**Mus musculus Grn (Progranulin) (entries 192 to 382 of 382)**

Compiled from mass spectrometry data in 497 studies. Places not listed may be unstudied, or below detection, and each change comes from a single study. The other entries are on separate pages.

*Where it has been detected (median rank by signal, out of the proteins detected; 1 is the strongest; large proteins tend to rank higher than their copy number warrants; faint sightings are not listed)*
- thoracic aorta  #4100 of 7900 (1 study)
- cytotoxic T cells  #3800 of 6600 (3 studies, 3300 to 4700)
- gastruloids  #3500 of 5500 (1 study)
- spinal cord stem cell cultures  #3300 of 4900 (1 study)
- cortex  #3900 of 6700 (1 study)
- NSC-34 cells  #3900 of 6300 (1 study)
- tenocytes  #3900 of 6200 (1 study)
- anterior presomitic mesoderm  #4200 of 7500 (1 study)
- cerebellum  #3800 of 6000 (1 study)
- B cells  #4300 of 7500 (1 study)
- spinal cord macrophages  #4600 of 8400 (1 study)
- Hepa 1-6 cells  #4000 of 6100 (2 studies, 2700 to 5200)
- LM3 cells  #3900 of 5800 (1 study)
- Th2 cells  #4400 of 7200 (1 study)
- mammary xenograft tumor (Homo sapiens with Mus musculus)  #5100 of 8100 (1 study)
- spermatocytes  #4700 of 7000 (1 study)

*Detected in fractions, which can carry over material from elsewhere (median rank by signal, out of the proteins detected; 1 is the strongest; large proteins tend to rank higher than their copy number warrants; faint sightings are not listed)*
- pancreatic cancer cell lines, culture medium  #7 of 650 (1 study)
- 8661 pancreatic cancer cells, culture medium  #19 of 2600 (1 study)
- 9091 pancreatic cancer cells, culture medium  #20 of 2700 (1 study)
- gonadal white adipocytes, culture medium  #52 of 6900 (1 study)
- GT1-7 cells, mitochondria  #41 of 3400 (1 study)
- brain endothelial cells, culture medium  #33 of 2000 (1 study)
- MC38 cells, culture medium  #33 of 1800 (1 study)
- GT1-7 cells, light organelle pellet  #63 of 3500 (1 study)
- pancreatic cancer cells, culture medium  #59 of 2800 (1 study)
- dermal fibroblasts, culture medium  #33 of 510 (3 studies, 12 to 92)
- bone marrow-derived macrophages, phagosomes  #72 of 2100 (1 study)
- bone marrow-derived macrophages, extracellular vesicles  #49 of 830 (1 study)
- RAW264.7 cells, culture medium  #53 of 680 (1 study)
- prostate organoids, culture medium  #36 of 310 (1 study)
- MH-S cells, extracellular vesicles  #150 of 4300 (1 study)
- RAW264.7 cells, extracellular vesicles  #78 of 930 (1 study)
- kidney, nuclear extract  #280 of 7200 (1 study)
- Engelbreth-Holm-Swarm sarcoma, extracellular matrix  #140 of 1600 (1 study)
- Melan-a cells, culture medium  #110 of 850 (1 study)
- bone marrow neutrophils, neutrophil extracellular traps  #260 of 4600 (1 study)
- Tm1 cells, culture medium  #140 of 940 (1 study)
- primary hepatocytes, culture medium  #250 of 2900 (1 study)
- embryonic fibroblasts, culture medium  #280 of 2300 (2 studies, 240 to 320)
- Renca cells, extracellular vesicles  #200 of 840 (1 study)
- liver, nuclear extract  #600 of 6500 (1 study)
- mesothelial cells, membranes  #580 of 6000 (1 study)
- inferior colliculus, synaptosome-enriched P2 fraction  #520 of 4700 (1 study)
- prostate dorsolateral lobe, extracellular matrix  #280 of 1200 (1 study)
- heart, mitochondria  #350 of 1700 (1 study)
- MIN6 cells, culture medium  #280 of 1100 (1 study)
- 3T3-J2 fibroblasts, culture medium  #290 of 1100 (1 study)
- iKras PDAC cells, RNA-bound proteins (OOPS interface)  #460 of 2600 (1 study)
- bone marrow neutrophils, neutrophil extracellular traps (Mus musculus with SFTS virus)  #600 of 4200 (1 study)
- lung, nuclear extract  #830 of 7400 (1 study)
- astrocytes, culture medium  #590 of 3400 (1 study)
- iKras PDAC cells, OOPS organic phase  #530 of 2600 (1 study)
- C2C12 myotubes, culture medium  #360 of 1200 (1 study)
- primary myoblasts, cytoplasm  #670 of 3800 (1 study)
- liver, mitochondria  #550 of 2200 (1 study)
- bone marrow, membranes  #1100 of 8500 (1 study)
- reprogrammed hepatocytes, culture medium  #500 of 1700 (1 study)
- small intestinal epithelial cells, membranes  #1200 of 6400 (1 study)
- liver, membranes  #900 of 3500 (1 study)
- J774 macrophages, light membranes  #890 of 3100 (1 study)
- brain, synaptoneurosomes  #1200 of 4300 (1 study)
- liver, cytoplasm  #1800 of 6600 (1 study)

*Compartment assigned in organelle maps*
- lysosome  E14TG2a cells

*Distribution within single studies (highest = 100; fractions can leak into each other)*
- lung 100, spleen 59, kidney 29, thymus 11
- microglia 100, BV-2 cells 20, cultured microglia 11
- dorsal root ganglion 100, sciatic nerve 52, paw skin 29, dorsal spinal cord 20
- fractions of 4T1 cells: motile vesicles 100, 2800 g pellet 42, blebbisomes 17, large extracellular vesicles 17, down to small extracellular vesicles 10

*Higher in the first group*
- conditioned medium of lethally irradiated mouse 3T3-J2 fibroblast feeder cells | low-quality vs standard-quality feeder layer, medium at 16 h | 3.1-fold (n=3)
- primary B cells from mouse lymph nodes, activated in culture | LPS + IL-4 stimulation vs naive | 8.5-fold (n=3)
- primary B cells from mouse lymph nodes | activated vs naive | quantified only in Activated control (n=3)
- CD19+ B cells sorted from lymph nodes of adult C57BL/6 mice | LPS and IL-4 (24 h) vs naive | 5.4-fold (n=3)
- B cells purified from lymph nodes of adult C57BL/6 mice | anti-CD40 (40 h) vs naive | 8.3-fold (n=3)
- B cells purified from lymph nodes of adult C57BL/6 mice | anti-CD40 + IL-4 (40 h) vs naive | 8.5-fold (n=3)
- B cells purified from lymph nodes of adult C57BL/6 mice | anti-IgM (40 h) vs naive | 25-fold (n=3)
- B cells purified from lymph nodes of adult C57BL/6 mice | anti-IgM + anti-CD40 (40 h) vs naive | 20-fold (n=3); this study has 2 more such comparisons
- mouse Ba/F3 cells expressing FLT3-ITD with the insertion in the juxtamembrane domain | quizartinib (24 h) vs untreated | 1.8-fold (n=4)
- blastocysts from C57BL/6J female x PWK/PhJ male mice, cultured in vitro from 8-cell embryos vs full-grown oocytes of C57BL/6J female mice | blastocyst vs full-grown oocyte | 12-fold (n=2)
- blood plasma of C57BL/6 (Black) mice | 5 days after Trypanosoma brucei brucei infection vs before infection, in control Black mice | 4.8-fold (n=4)
- blood plasma of haptoglobin-knockout mice | 5 days after Trypanosoma brucei brucei infection vs before infection, in haptoglobin-knockout mice | 8.2-fold (n=4)
- blood plasma of C57BL/6 (Black) mice | 12 days after Trypanosoma brucei brucei infection vs before infection, in control Black mice | 3.1-fold (n=3)
- blood plasma of haptoglobin-knockout mice | 12 days after Trypanosoma brucei brucei infection vs before infection, in haptoglobin-knockout mice | 1.9-fold (n=3)
- serum of adult male DBA/2 mice | malaria-associated ARDS at 7 days post-infection vs uninfected control | 5.2-fold (n=4)
- serum of adult male DBA/2 mice | malaria-associated ARDS at 9 days post-infection vs uninfected control | 2.9-fold (n=4)
- DTT/ACN-treated serum of adult male DBA/2 mice | malaria-associated ARDS at 7 days post-infection vs uninfected control | 6.9-fold (n=4)
- DTT/ACN-treated serum of adult male DBA/2 mice | malaria-associated ARDS at 9 days post-infection vs uninfected control | 7.1-fold (n=4)
- TCA/acetone-precipitated serum of adult male DBA/2 mice | malaria-associated ARDS at 7 days post-infection vs uninfected control | 2.5-fold (n=4)
- serum of mice | H. pylori gavage (4 weeks) vs water gavage | 1.5-fold (n=6)
- cytoplasmic fraction of bone marrow cells from INR leukemic mice co-cultured with bone marrow endothelial cells | Compound 27 Elovl1 inhibitor (5 days) vs vehicle | 2.5-fold (n=3)
- membrane fraction of bone marrow cells from INR leukemic mice co-cultured with bone marrow endothelial cells | Compound 27 Elovl1 inhibitor (7 days) vs vehicle | 1.9-fold (n=3)
- conditioned medium (secretome) of cultured c-Rel knockout mouse bone marrow-derived macrophages | M1 polarisation vs M0, c-Rel knockout macrophages | 1.9-fold (n=4)
- crude mitochondrial fraction from brown adipose tissue of adult mice | cold (6 °C) for 3 days vs thermoneutrality (30 °C) | 1.7-fold (n=3)
- brown adipose tissue of mice | Emc3 knockout vs floxed control | 2.2-fold (n=3)
- C2C12 mouse myoblast cells | Zbed6 knockout vs wild type | 2.6-fold
- conditioned serum-free medium of differentiated C2C12 myotubes | insulin (10 nM, 6 h) vs untreated | 3.8-fold (n=5)
- mouse CD8 T cells activated and expanded in culture for 8 days | Dot1l knockout vs wild type | 1.7-fold (n=4)
- cerebrospinal fluid of mice | A30P alpha-synuclein transgenic vs wild type, at 18 months of age | 3.9-fold (n=6)
- cerebrospinal fluid of mice | 18 months vs 3 months of age, A30P transgenic | 3.1-fold (n=6)
- colon of adult C57BL/6 mice | DSS-induced colitis vs healthy control | 2.2-fold (n=2)
- corpus callosum of mice | lysolecithin lesion at 7 dpi vs no injection | 11-fold (n=4)
- corpus callosum of mice | lysolecithin lesion at 14 dpi vs no injection | 6.6-fold (n=5)
- distal colon of mice | treated vs untreated | 1.9-fold (n=8)
- mouse embryonic fibroblasts and early iPSC colonies during reprogramming with Yamanaka factors | CYLD-deficient vs wild-type, day 3 of reprogramming | 2.4-fold (n=3)
- TRF2ts Trf2-/-;p53-/- mouse embryonic fibroblasts | LB100 vs control shRNA without drug, both after 3 h telomere uncapping at 37 °C | 2.8-fold (n=3)
- conditioned Opti-MEM medium (secretome) of doxycycline-induced Cas9 mouse embryonic fibroblasts | Dmxl1 and Dmxl2 double knockout vs control sgRNA | 4.1-fold (n=5)
- mouse E14 embryonic stem cells | mTOR inhibitor (24 h) vs untreated | 2.1-fold (n=3)
- mouse E14 embryonic stem cells | mTOR inhibitor (48 h) vs untreated | 2.4-fold (n=3)
- faeces of mice | 2'-fucosyllactose supplementation vs none, both on a high-fat diet | 2.5-fold (n=9)
- heart tissue of mice | heterozygous Chchd10 mutant knock-in vs wild type | 1.5-fold (n=4)
- mouse Hepa1-6 hepatoma cells | 6-AN/Cys@ZIF-8 (24 h) vs untreated | 4.5-fold (n=4)
- kidney of adult male C57BL/6 mice | sepsis-associated acute kidney injury vs sepsis without kidney injury, both 24 h after LPS | 1.7-fold (n=6)
- kidney of male mice | ischemia-reperfusion injury vs sham, both on control diet | 2.7-fold (n=3)
- liver of BALB/c nude mice | SEKI melanoma xenograft cachexia vs tumour-free controls, females | 1.5-fold (n=2)
- liver of BALB/c nude mice | SEKI melanoma xenograft cachexia vs tumour-free controls, males | 1.6-fold (n=2)
- liver of male C57BL/6 mice | CCl4 vs olive oil control | 1.4-fold (n=3)
- liver of mice | advanced NASH (fibrotic) vs normal | 1.8-fold (n=8)
- peptidisc membrane protein library from liver of mice | high-fat diet with ethanol in drinking water vs untreated | 9.3-fold (n=3)
- cytoplasmic fraction of livers from 3-month-old C57BL/6 mice | hepatocyte-specific Atg7 knockout vs control | 1.7-fold
- liver of adult male CD2F1 mice | C26 tumour-bearing cachexia vs PBS control, both vehicle-treated | 1.6-fold (n=4)
- lungs of adult mice with doxycycline-inducible Nedd4-2 deletion in lung epithelial cells and littermate controls | Nedd4-2 conditional knockout vs control, both on vehicle food | 1.9-fold (n=8)
- lung tissue of mice | bleomycin-induced fibrosis at day 28 vs healthy day 0 | 1.6-fold (n=4)
- lung tissue of mice | bleomycin vs saline, in Vcan heterozygous mice | 1.8-fold (n=3)
- lung of adult C57BL/6J mice | bleomycin (21 days) vs PBS, in wild type | 1.4-fold (n=3)
- extracellular vesicles from mouse macrophage cultures | Ba-EVs (periodontitis model) vs control EVs | 1.7-fold (n=3)
- mouse embryonic fibroblast (MEF) cells | osmotic stress (sucrose 450 mosm/L, 24 h) vs control medium, both mock transfected | 10-fold (n=5)
- mouse embryonic fibroblast (MEF) cells | osmotic stress (sucrose 450 mosm/L, 24 h) vs control medium, both Bpgm knockdown | 13-fold (n=5)
- mouse MH22a hepatoma cells | tirapazamine-resistant subline (kept in 5 µM tirapazamine) vs parental line | 1.9-fold (n=3)
- pancreas of mice | cerulein-induced acute pancreatitis vs sham | 2.2-fold (n=6)
- proximal colon of mice | treated vs untreated | 2.5-fold (n=8)
- right ventricle of mice | Pkp2 conditional knockout vs control | 1.6-fold (n=5)
- back skin of adult mice | imiquimod with vehicle gel vs vehicle gel only | 1.9-fold (n=6)
- sorted male germ cells from mouse testis | zygotene vs leptotene spermatocytes | 2.7-fold (n=3)
- testis of six-week-old male C57 mice | NHWD870 (4 mg/kg, 3 weeks) vs untreated | 1.3-fold (n=3)

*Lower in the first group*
- secreted proteins in concentrated culture supernatant of mouse 9091 pancreatic cancer cells | trametinib plus nintedanib (3 days) vs untreated | 3.2-fold (n=3)
- secreted proteins in concentrated culture supernatant of mouse 9091 pancreatic cancer cells | trametinib plus nintedanib (7 days) vs untreated | 3.3-fold (n=3)
- splenic B cells from Cd23-cre mice activated for 24 h on CD40L-expressing feeder cells with IL-4 | Eif4a1 knockout vs wild type | quantified only in Control (n=3)
- primary B cells from mouse lymph nodes, activated in culture | rapamycin vs no rapamycin, both with anti-IgM + anti-CD40 + IL-4 | 7.5-fold (n=3)
- CD8+ T cells from wild-type mice | CD3/CD28 stimulation for 48 h vs not stimulated, Foxk1 knockout | 8.7-fold (n=4)
- decellularized extracellular matrix of colon from mice | DSS colitis day 10 vs healthy | 2-fold (n=5)
- decellularized extracellular matrix of colon from mice | DSS colitis day 80 vs healthy | 1.8-fold (n=5)
- serum-free conditioned medium of mouse CT26 colon carcinoma cells | Adam15 knockout vs wild type | 1.7-fold (n=3)
- mouse embryonic stem cell-derived gastruloids | 48 h vs 0 h | 2.2-fold (n=3)
- mouse embryonic stem cell-derived gastruloids | 96 h vs 0 h | 1.8-fold (n=3)
- Hoxb8-derived mouse macrophages | Borcs7 knockout vs vector control | 1.9-fold (n=8)
- RNA-crosslinked protein interface fraction (OOPS) of mouse iKras pancreatic ductal adenocarcinoma cells | Kras G12D induction (doxycycline 24 h) vs uninduced | 1.6-fold (n=6)
- organic phase (non-RNA-bound) protein fraction (OOPS) of mouse iKras pancreatic ductal adenocarcinoma cells | Kras G12D induction (doxycycline 24 h) vs uninduced | 1.7-fold (n=8)
- immortalized adult-derived mouse microglial (IMG) cells | LPS (24 h) vs untreated, in wild type cells | 1.6-fold (n=3)
- immortalized adult-derived mouse microglial (IMG) cells | Kdm5b knockout pool vs wild type, both with 50 mM ethanol for 24 h | 1.6-fold (n=3)
- extracellular vesicles from J774 mouse macrophage cultures | Coxiella burnetii infection vs uninfected | 1.9-fold
- kidney of male mice | methionine-deprived diet vs control diet, both after ischemia-reperfusion injury | 1.6-fold (n=3)
- mitochondria isolated from liver of adult C3H/HeJ mice | DEN-induced tumor vs saline-treated liver | 1.7-fold (n=8)
- liver of male C57BL/6 mice | NPLC0393 vs no NPLC0393, both with CCl4 | 2.1-fold (n=3)
- lung tissue of adult male ICR mice | LPS-induced acute lung injury vs saline control | 3.3-fold (n=3)
- mouse MBEC4 brain microvascular endothelial cells | low arginine vs normal arginine medium, both with DMSO | 2-fold (n=3)
- mouse MBEC4 brain microvascular endothelial cells | low arginine vs normal arginine medium, both with GCN2iB | 1.7-fold (n=3)
- purified monocytic myeloid-derived suppressor cells differentiated ex vivo from bone marrow of C57BL/6 mice vs ex vivo differentiated bone marrow-derived myeloid cells of C57BL/6 mice cultured in B16F0-MCSF conditioned medium | monocytic MDSC vs TAM | 2.6-fold (n=3)
- MutuDC dendritic cell line from mouse | CpG vs mock | 1.6-fold (n=3)
- mouse NIH-3T3 fibroblasts | valinomycin vs vehicle | 2.1-fold (n=3)
- mouse NIH/3T3 fibroblasts | cycloheximide vs control | 2.3-fold (n=4)
- conditioned medium of cultured pancreatic cancer cells derived from KPCP mouse tumors | BB94 vs DMSO | 1.8-fold (n=3)
- cultured NG2-positive pericytes from mouse skin | siRNA knockdown vs negative control siRNA | 1.7-fold (n=3)
- primary hepatocytes isolated from liver of adult male C57BL/6NTac mice and 2D-cultured vs liver of adult male C57BL/6NTac mice | 24 h 2D culture of primary hepatocytes vs whole liver | 3.1-fold (n=8)
- serum-free culture medium (secretome) of mouse RAW264.7 macrophages | repeated LPS stimulation (LPS-tolerant) vs untreated | 3.4-fold (n=4)
- serum-free culture medium (secretome) of mouse RAW264.7 macrophages | repeated LPS stimulation (LPS-tolerant) vs single LPS stimulation | 2.4-fold (n=4)
- sorted male germ cells from mouse testis | early pachytene vs zygotene spermatocytes | 2.2-fold (n=3)
- sorted male germ cells from mouse testis | early diplotene vs late pachytene spermatocytes | quantified only in Late pachytene (n=3)
- splenic B cells from adult C57BL/6J mice | fluvastatin pre-treatment vs none, both LPS + IL-4 in normal medium | 2-fold (n=4)
- subcutaneous white adipose tissue of adult male C57BL/6 mice | high-fat diet vs control diet | 2.2-fold (n=6)
- subcutaneous white adipose tissue of adult male C57BL/6 mice | high-fat diet in low responders vs control diet | 2.1-fold (n=5)
- tear fluid of C57BL/6 mice | female vs male, in young mice | 3.4-fold (n=9)

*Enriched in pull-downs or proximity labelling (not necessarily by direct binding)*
- pull-downs with anti-gephyrin or control binders from cortex and hippocampus lysates of adult C57BL/6J mice vs pull-downs with control IgG from cortex and hippocampus lysates of adult C57BL/6J mice | anti-gephyrin antibody 3B11 pull-down vs control IgG pull-down | 3.7-fold (n=3, technical repeats)
- anti-FLAG pull-downs from Atg7 knockout mouse embryonic fibroblasts | ATG7(2) pull-down vs empty vector pull-down | 2.8-fold (n=3)
- anti-HA pull-downs from immortalized mouse embryonic fibroblasts | LysoTag lysosome IP vs mock IP, wild-type VPS35 | 8.8-fold (n=6)
- anti-HA pull-downs from immortalized mouse embryonic fibroblasts | LysoTag lysosome IP vs mock IP, VPS35 D620N | 11-fold (n=6)
- anti-HA pull-downs from homozygous VPS35 D620N knock-in mouse embryonic fibroblasts | LysoTag lysosome IP vs mock IP | 4.8-fold (n=6)
- lysosome immunoprecipitates from liver of adult mice | LysoTag (L+) lysosome IP vs control (L-) IP | 57-fold (n=3)
- anti-GFP pull-downs from mouse MIN6 cells expressing GFP-liprin-α1 vs anti-GFP pull-downs from mouse MIN6 cells expressing GFP | GFP-liprin-α1 pull-down vs GFP alone, basal glucose | quantified only in Liprin basal (n=3)
- streptavidin pull-downs from mouse MuTuDC dendritic cells expressing TurboID-IRAP | biotin added vs no biotin, after yeast cell uptake | quantified only in with biotin (n=4)
- anti-HA lysosome immunoprecipitates from mouse Neuro-2a neuroblastoma cells | TMEM192-3xHA anti-HA LysoIP vs untagged background, cells without human APOE | 25-fold (n=3)
- anti-HA lysosome immunoprecipitates from mouse Neuro-2a neuroblastoma cells | TMEM192-3xHA anti-HA LysoIP vs untagged background, cells expressing human APOE3 | 25-fold (n=3)
- anti-HA lysosome immunoprecipitates from mouse Neuro-2a neuroblastoma cells | TMEM192-3xHA anti-HA LysoIP vs untagged background, cells expressing human APOE4 | 36-fold (n=3)

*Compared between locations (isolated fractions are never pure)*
- extracellular vesicles from mouse 4T1 breast cancer cells | MoVes vs small EVs | 11-fold higher (n=3)
- extracellular vesicles from mouse 4T1 breast cancer cells | MoVes vs large EVs | 5.2-fold higher (n=3)
- Mus musculus | brain capillary fraction vs whole brain lysate | 2.4-fold higher (n=4)
- Mus musculus | isolated brain endothelial cells vs full brain tissue | 8.5-fold higher (n=4)
- Mus musculus | dorsal spinal cord vs dorsal root ganglia | 4.8-fold lower (n=6)
- Mus musculus nuclear extract | kidney vs liver, ZT4 | 2.2-fold higher (n=3)
- Mus musculus nuclear extract | kidney vs liver, ZT7 | 2.1-fold higher (n=3)
- Mus musculus | lung vs kidney | 3-fold higher (n=3)
- Mus musculus | pDC vs cDC2 | 4.3-fold higher (n=4)
- Mus musculus | preCFU-E vs preMegE, both wild type | 3-fold lower (n=3)
- Mus musculus | thymus vs spleen | 5.9-fold lower (n=3)